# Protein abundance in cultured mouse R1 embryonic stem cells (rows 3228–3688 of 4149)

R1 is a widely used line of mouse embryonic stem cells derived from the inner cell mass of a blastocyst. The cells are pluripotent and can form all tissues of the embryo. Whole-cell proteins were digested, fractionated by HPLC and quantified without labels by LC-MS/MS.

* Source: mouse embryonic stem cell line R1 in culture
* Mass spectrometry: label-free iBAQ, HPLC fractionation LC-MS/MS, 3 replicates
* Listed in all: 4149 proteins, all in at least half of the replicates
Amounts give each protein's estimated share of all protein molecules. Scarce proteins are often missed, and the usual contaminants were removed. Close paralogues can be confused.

rank	symbol	share (ppm)	seen in
3228	Nt5c3b	5.5	3/3
3229	Tcf25	5.5	3/3
3230	Pacsin1	5.5	2/3
3231	Rpp30	5.5	3/3
3232	Nme3	5.5	3/3
3233	Yipf6	5.5	3/3
3234	Chd7	5.5	3/3
3235	Lmtk2	5.5	3/3
3236	Baz1b	5.5	3/3
3237	Crk	5.4	3/3
3238	Klhl9	5.4	3/3
3239	Tmem201	5.4	3/3
3240	Map2k2	5.4	3/3
3241	Lrch4	5.4	3/3
3242	Cdc42bpb	5.4	3/3
3243	Drg2	5.4	3/3
3244	Pip4k2c	5.4	3/3
3245	Zfp36l1	5.4	3/3
3246	Gpat4	5.4	3/3
3247	Klc2	5.3	3/3
3248	Pip4p2	5.3	2/3
3249	Dctn4	5.3	3/3
3250	Dctn5	5.3	3/3
3251	Atosa	5.3	3/3
3252	Exoc2	5.3	3/3
3253	Dcaf13	5.3	3/3
3254	Znf185	5.3	3/3
3255	Pafah1b2	5.3	2/3
3256	Nub1	5.3	3/3
3257	Cdc23	5.2	3/3
3258	Fam234a	5.2	3/3
3259	Crocc	5.2	3/3
3260	Efhd2	5.2	3/3
3261	Slc25a30	5.2	2/3
3262	Sirt5	5.2	3/3
3263	Nup188	5.2	3/3
3264	Tbc1d10b	5.2	3/3
3265	Sgo2a	5.2	3/3
3266	Niban1	5.2	3/3
3267	Lpgat1	5.2	3/3
3268	Myorg	5.2	3/3
3269	Fkbp7	5.2	3/3
3270	Actn2	5.2	3/3
3271	Spin1	5.2	3/3
3272	Lrrc1	5.1	3/3
3273	Nhsl3	5.1	3/3
3274	Kif20a	5.1	3/3
3275	Naa30	5.1	3/3
3276	Loxl2	5.1	3/3
3277	Larp7	5.1	3/3
3278	Comt	5.1	3/3
3279	Appl1	5.1	3/3
3280	Ppfibp1	5.1	3/3
3281	Mki67	5.1	3/3
3282	Pdlim7	5	3/3
3283	Ppie	5	3/3
3284	Slc25a40	5	3/3
3285	Fyttd1	5	3/3
3286	Spg21	5	3/3
3287	Znf281	5	3/3
3288	Fip1l1	5	3/3
3289	Tm7sf3	5	3/3
3290	Snx4	5	3/3
3291	Coasy	5	2/3
3292	Prim2	5	3/3
3293	Mxra7	5	2/3
3294	Vps18	5	3/3
3295	Cpsf1	5	3/3
3296	Tln2	4.9	3/3
3297	Snx6	4.9	3/3
3298	Fam76b	4.9	3/3
3299	Ikbkg	4.9	3/3
3300	Borcs6	4.9	3/3
3301	Gnl3l	4.9	3/3
3302	Sts	4.9	3/3
3303	Usp39	4.9	3/3
3304	Hspbap1	4.9	3/3
3305	Taok1	4.9	3/3
3306	Slc1a4	4.9	3/3
3307	Tor1a	4.9	3/3
3308	Slc25a24	4.9	3/3
3309	Steap3	4.9	3/3
3310	Pip4k2b	4.8	3/3
3311	Gemin2	4.8	3/3
3312	Casp3	4.8	3/3
3313	Wfs1	4.8	3/3
3314	Fcgrt	4.8	2/3
3315	Ptrh1	4.8	2/3
3316	Ppp6c	4.8	3/3
3317	Borcs5	4.8	3/3
3318	Ranbp3	4.8	3/3
3319	Q8CDN1	4.7	2/3
3320	Slc38a4	4.7	3/3
3321	Epha4	4.7	3/3
3322	Rad50	4.7	3/3
3323	Qsox2	4.7	3/3
3324	Piezo1	4.7	3/3
3325	Pcnt	4.7	3/3
3326	H2-K1	4.6	3/3
3327	Wdr26	4.6	3/3
3328	Nudt2	4.6	3/3
3329	Tor3a	4.6	3/3
3330	Vps11	4.6	3/3
3331	Tacc1	4.6	3/3
3332	Aup1	4.6	3/3
3333	Stard3	4.6	3/3
3334	Lig3	4.6	3/3
3335	Nosip	4.6	3/3
3336	Cyrib	4.6	3/3
3337	Gatad2b	4.6	3/3
3338	Orc5	4.6	3/3
3339	Kif22	4.5	3/3
3340	Arih2	4.5	3/3
3341	Eif2b2	4.5	3/3
3342	Sec23ip	4.5	3/3
3343	Bloc1s1	4.5	2/3
3344	Gpc4	4.5	3/3
3345	Gnai1	4.5	3/3
3346	Gfpt2	4.5	3/3
3347	Dennd10	4.5	3/3
3348	Xab2	4.5	3/3
3349	Lrrc8d	4.4	3/3
3350	Dmtn	4.4	3/3
3351	Prkaa1	4.4	3/3
3352	Tiprl	4.4	3/3
3353	Mtrf1l	4.4	3/3
3354	Thop1	4.4	3/3
3355	Crnkl1	4.3	3/3
3356	Rab34	4.3	3/3
3357	Ap3d1	4.3	3/3
3358	Adnp	4.3	3/3
3359	Ikbip	4.3	3/3
3360	Ubl7	4.3	3/3
3361	Rhox5	4.3	3/3
3362	Lclat1	4.3	2/3
3363	Zmat3	4.3	3/3
3364	Phf11	4.3	2/3
3365	Camlg	4.3	3/3
3366	Map7	4.3	3/3
3367	Jade1	4.2	3/3
3368	Igbp1	4.2	3/3
3369	Rbm10	4.2	3/3
3370	Nol11	4.2	3/3
3371	Samhd1	4.2	3/3
3372	Capn5	4.2	3/3
3373	Slc7a6	4.2	2/3
3374	Cnp	4.1	3/3
3375	Mmrn2	4.1	3/3
3376	Pkp4	4.1	3/3
3377	Uba3	4.1	2/3
3378	Cip2a	4.1	3/3
3379	Wdr46	4.1	3/3
3380	Plekha7	4.1	3/3
3381	Ints9	4.1	3/3
3382	Bad	4.1	3/3
3383	Trmu	4.1	3/3
3384	Abcb1b	4.1	3/3
3385	Cdk11b	4.1	3/3
3386	Saraf	4	3/3
3387	Ctbp1	4	3/3
3388	Parp2	4	3/3
3389	Nkap	4	3/3
3390	Kat7	4	3/3
3391	Prep	4	3/3
3392	Ap3m1	4	3/3
3393	Frmd8	4	3/3
3394	Nt5e	4	3/3
3395	Mapk14	4	3/3
3396	Acss1	4	3/3
3397	Mcmbp	4	3/3
3398	Arhgef7	4	3/3
3399	Pold1	3.9	3/3
3400	Rnf145	3.9	3/3
3401	Ddi2	3.9	3/3
3402	Vps35l	3.9	3/3
3403	Mtor	3.9	3/3
3404	Usp8	3.9	3/3
3405	Cnnm4	3.9	3/3
3406	Ugdh	3.9	3/3
3407	Ppp6r3	3.9	3/3
3408	Itch	3.9	3/3
3409	Smg7	3.9	3/3
3410	Ext2	3.9	3/3
3411	Eps15	3.9	3/3
3412	Slc27a3	3.8	3/3
3413	Supt6h	3.8	3/3
3414	Reps1	3.8	3/3
3415	Alg9	3.8	2/3
3416	Sbno1	3.8	3/3
3417	Ctsf	3.8	3/3
3418	Clasp2	3.8	3/3
3419	Rbbp5	3.8	3/3
3420	Eif2s3y	3.8	3/3
3421	Prxl2b	3.8	3/3
3422	Ubl4a	3.8	2/3
3423	Exoc1	3.8	3/3
3424	Tp53	3.8	3/3
3425	Cntfr	3.8	3/3
3426	Ppp3cb	3.8	3/3
3427	Prkcd	3.7	3/3
3428	Scyl1	3.7	3/3
3429	Atp9b	3.7	3/3
3430	Shcbp1	3.7	3/3
3431	Hvcn1	3.7	2/3
3432	Tnfrsf10b	3.7	2/3
3433	Ttc5	3.7	3/3
3434	Selenom	3.7	3/3
3435	Pdha2	3.7	3/3
3436	Pdzd8	3.7	3/3
3437	Palm	3.7	3/3
3438	Ints1	3.7	3/3
3439	Srebf2	3.7	3/3
3440	Hdhd2	3.7	3/3
3441	Borcs7	3.7	3/3
3442	Pogz	3.7	3/3
3443	Marchf6	3.6	3/3
3444	Zcchc8	3.6	3/3
3445	Atp2c1	3.6	3/3
3446	Snap29	3.6	3/3
3447	Pxn	3.6	3/3
3448	Aqr	3.6	3/3
3449	Psme1	3.6	3/3
3450	Rab3d	3.6	3/3
3451	Clcc1	3.6	3/3
3452	Atp7a	3.6	3/3
3453	Helz	3.6	3/3
3454	Dclk2	3.6	3/3
3455	Gstm1	3.5	2/3
3456	Fkbp14	3.5	3/3
3457	Prpf31	3.5	2/3
3458	Vps37b	3.5	2/3
3459	Ahctf1	3.5	3/3
3460	Ankrd13a	3.5	3/3
3461	Ddx52	3.5	3/3
3462	Gap43	3.5	3/3
3463	Sike1	3.5	3/3
3464	Synpo2	3.5	3/3
3465	Limd2	3.5	2/3
3466	Qtrt2	3.4	3/3
3467	Ythdc2	3.4	3/3
3468	Brd3	3.4	3/3
3469	Trim24	3.4	3/3
3470	Ctsc	3.4	3/3
3471	Ppm1a	3.4	3/3
3472	Erf	3.4	3/3
3473	Snx16	3.4	3/3
3474	Cpsf2	3.4	3/3
3475	Tbcb	3.4	3/3
3476	Bub1b	3.4	3/3
3477	Igsf8	3.4	3/3
3478	Ero1b	3.3	3/3
3479	Slc25a51	3.3	2/3
3480	Cul5	3.3	3/3
3481	Rint1	3.3	3/3
3482	Ntpcr	3.3	2/3
3483	Bicd2	3.3	3/3
3484	Prkar2b	3.3	3/3
3485	Tnpo2	3.3	3/3
3486	Sinhcaf	3.3	2/3
3487	Usp19	3.3	3/3
3488	Plekho2	3.3	3/3
3489	Hdac6	3.3	3/3
3490	Arhgef1	3.2	3/3
3491	Sdr39u1	3.2	3/3
3492	Slc25a33	3.2	3/3
3493	Ssu72	3.2	3/3
3494	Rptor	3.2	3/3
3495	Rras	3.2	2/3
3496	Ilkap	3.2	2/3
3497	Zc3h11a	3.2	3/3
3498	Ifi204	3.2	3/3
3499	Slc33a1	3.2	3/3
3500	Gtf2f2	3.2	3/3
3501	Ccm2	3.2	3/3
3502	Arih1	3.2	2/3
3503	Luzp1	3.2	3/3
3504	Cdk4	3.2	2/3
3505	Abhd16a	3.2	3/3
3506	Vrk1	3.1	2/3
3507	Ltn1	3.1	3/3
3508	Ube2o	3.1	3/3
3509	Orc1	3.1	3/3
3510	Arid1a	3.1	3/3
3511	Fnbp1l	3.1	3/3
3512	Mre11	3.1	3/3
3513	Syap1	3.1	2/3
3514	Dnajc1	3.1	3/3
3515	Exoc3	3.1	3/3
3516	Atrx	3.1	3/3
3517	Wdr89	3.1	2/3
3518	Nagpa	3	3/3
3519	Map4k5	3	3/3
3520	Afg1l	3	3/3
3521	Ece1	3	3/3
3522	Herc4	3	3/3
3523	Clip2	3	3/3
3524	Ddah1	3	3/3
3525	Hdhd3	3	2/3
3526	Xpot	3	3/3
3527	Golga4	3	3/3
3528	Specc1	3	3/3
3529	Kdm3b	3	3/3
3530	Tpbg	3	3/3
3531	Psen1	3	3/3
3532	Sema4b	3	3/3
3533	Traf4	3	3/3
3534	Ifrd1	3	3/3
3535	Zc3hc1	3	3/3
3536	Thoc3	2.9	3/3
3537	Siae	2.9	3/3
3538	Bag3	2.9	3/3
3539	Prcp	2.9	3/3
3540	Trim27	2.9	3/3
3541	Sltm	2.9	3/3
3542	Pomt1	2.9	3/3
3543	Cwc22	2.9	3/3
3544	Mvp	2.9	3/3
3545	Gfpt1	2.9	3/3
3546	Aco1	2.9	3/3
3547	Cd47	2.9	3/3
3548	Cask	2.9	3/3
3549	Myo5a	2.9	3/3
3550	Med15	2.9	3/3
3551	Ppil4	2.9	3/3
3552	Gtf2b	2.9	3/3
3553	Myo19	2.8	3/3
3554	Mark2	2.8	3/3
3555	Tubb2a	2.8	3/3
3556	Wdr6	2.8	3/3
3557	Cnnm2	2.8	3/3
3558	Mageb4	2.8	3/3
3559	Rdh14	2.8	3/3
3560	Klc1	2.8	3/3
3561	Cep290	2.8	3/3
3562	Pcsk1n	2.8	2/3
3563	Esf1	2.8	3/3
3564	Ube4b	2.8	3/3
3565	Coq10b	2.8	3/3
3566	Dvl2	2.8	3/3
3567	Slc39a10	2.8	3/3
3568	Tox4	2.8	3/3
3569	Dnah8	2.8	3/3
3570	Plpp1	2.8	2/3
3571	Ppp1r7	2.8	3/3
3572	Kct2	2.8	3/3
3573	Kif14	2.8	3/3
3574	Trim6	2.8	3/3
3575	Fastkd1	2.8	3/3
3576	Aak1	2.8	3/3
3577	Lemd2	2.8	3/3
3578	Ppp2r5c	2.8	3/3
3579	Fut11	2.7	3/3
3580	Vps37c	2.7	2/3
3581	Tmf1	2.7	3/3
3582	Hip1r	2.7	3/3
3583	Chmp7	2.7	3/3
3584	Ina	2.7	3/3
3585	Dpysl3	2.7	3/3
3586	Ccar2	2.7	3/3
3587	Lemd3	2.7	3/3
3588	Rab3a	2.7	3/3
3589	Knstrn	2.7	3/3
3590	Raet1b	2.7	3/3
3591	Gdpd1	2.7	3/3
3592	Kif5c	2.7	3/3
3593	Smarcd2	2.7	3/3
3594	Nudcd1	2.6	3/3
3595	Rcor1	2.6	3/3
3596	Xrcc1	2.6	3/3
3597	Brcc3	2.6	3/3
3598	Acp2	2.6	3/3
3599	Ucp2	2.6	3/3
3600	Lrp6	2.6	3/3
3601	Nefh	2.6	3/3
3602	Vps39	2.6	3/3
3603	Ptgr3	2.6	2/3
3604	Prp4k	2.6	3/3
3605	Maged1	2.6	3/3
3606	Pdpk1	2.6	3/3
3607	Armh3	2.6	3/3
3608	Mnat1	2.6	3/3
3609	Dync1li2	2.5	3/3
3610	Thoc5	2.5	3/3
3611	Pfkm	2.5	3/3
3612	Orc2	2.5	3/3
3613	Tle3	2.5	3/3
3614	Pex5	2.5	3/3
3615	Utp20	2.5	3/3
3616	Leo1	2.5	3/3
3617	Top2b	2.5	3/3
3618	Scaf8	2.5	3/3
3619	Gpx3	2.5	3/3
3620	Ubap1	2.5	3/3
3621	Usp4	2.5	3/3
3622	Ugcg	2.5	3/3
3623	Abcc5	2.5	3/3
3624	Slc9a1	2.5	2/3
3625	Rbbp6	2.5	3/3
3626	Kif15	2.5	3/3
3627	Gak	2.5	3/3
3628	Rpf1	2.5	3/3
3629	Trmt2a	2.5	3/3
3630	Zpr1	2.5	2/3
3631	Ddx10	2.5	3/3
3632	Myh11	2.5	3/3
3633	Cep63	2.5	3/3
3634	Iws1	2.4	3/3
3635	Sap130	2.4	3/3
3636	Arhgap12	2.4	3/3
3637	Samd4b	2.4	2/3
3638	Arg1	2.4	2/3
3639	Sh3bp1	2.4	3/3
3640	Fut8	2.4	3/3
3641	Ash2l	2.4	3/3
3642	Tdrkh	2.4	3/3
3643	Serhl	2.4	3/3
3644	Rbm27	2.4	3/3
3645	Clcn5	2.3	3/3
3646	Mterf1a	2.3	3/3
3647	Cep120	2.3	3/3
3648	Fyco1	2.3	3/3
3649	Dip2b	2.3	3/3
3650	Nudcd3	2.3	3/3
3651	Xpo5	2.3	3/3
3652	Gpr180	2.3	2/3
3653	Pard3	2.3	3/3
3654	Ireb2	2.3	3/3
3655	Pafah2	2.3	3/3
3656	Strip1	2.3	3/3
3657	Acaca	2.3	3/3
3658	Gopc	2.3	3/3
3659	Kdm5b	2.3	3/3
3660	Fsaf1	2.3	3/3
3661	Clk3	2.2	3/3
3662	Pcolce	2.2	2/3
3663	Glt8d1	2.2	3/3
3664	Rrp8	2.2	3/3
3665	Atp11a	2.2	3/3
3666	Ccdc126	2.2	2/3
3667	Tcea3	2.2	3/3
3668	Zfand6	2.2	2/3
3669	Atp2b4	2.2	3/3
3670	Vac14	2.2	3/3
3671	Carmil1	2.2	3/3
3672	Dmd	2.2	3/3
3673	Fhl3	2.2	2/3
3674	Mttp	2.2	3/3
3675	Ezh1	2.2	3/3
3676	Gmnn	2.2	2/3
3677	Hmgcr	2.2	3/3
3678	Nectin1	2.2	3/3
3679	Q6PIU9	2.2	3/3
3680	Csk	2.2	3/3
3681	Mprip	2.2	3/3
3682	Epn1	2.1	3/3
3683	Dnmt3a	2.1	3/3
3684	Cercam	2.1	3/3
3685	Thoc7	2.1	3/3
3686	Micu1	2.1	3/3
3687	Ube2z	2.1	2/3
3688	Smchd1	2.1	3/3